== Tmt1b Thiol S-methyltransferase TMT1B in Rattus norvegicus ==

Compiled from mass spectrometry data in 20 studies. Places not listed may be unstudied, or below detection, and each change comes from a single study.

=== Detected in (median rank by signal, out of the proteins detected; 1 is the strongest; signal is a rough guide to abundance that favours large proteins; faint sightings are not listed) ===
* kidney tubules [#340 of 5900 (1 study)]
* liver [#330 of 2800 (13 studies, middle half 210 to 450)]
* primary hepatocytes [#320 of 2200 (1 study)]
* glomerulus [#710 of 6200 (1 study)]
* liver microtissues [#330 of 880 (1 study)]
* kidney [#750 of 4000 (6 studies, 600 to 1700)]
* colon [#1200 of 1800 (1 study)]

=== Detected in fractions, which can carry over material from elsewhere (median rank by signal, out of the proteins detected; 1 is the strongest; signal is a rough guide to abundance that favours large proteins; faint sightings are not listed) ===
* liver, microsomes [#160 of 5400 (1 study)]

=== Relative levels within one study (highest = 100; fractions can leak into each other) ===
* liver 100, kidney 15
* kidney 100

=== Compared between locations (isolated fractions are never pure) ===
* brain vs liver — Rattus norvegicus — quantified only in liver (n=3)
* kidney vs liver — Rattus norvegicus — 5.1-fold lower (n=3)
* liver vs brain — Rattus norvegicus — quantified only in liver (n=8, technical repeats)
* lung vs kidney — Rattus norvegicus — quantified only in kidney (n=4)
* testis vs liver, both fresh frozen — Rattus norvegicus — 62-fold lower (n=4)
* testis vs kidney — Rattus norvegicus — quantified only in kidney (n=4)
* testis vs liver — Rattus norvegicus — quantified only in liver (n=3)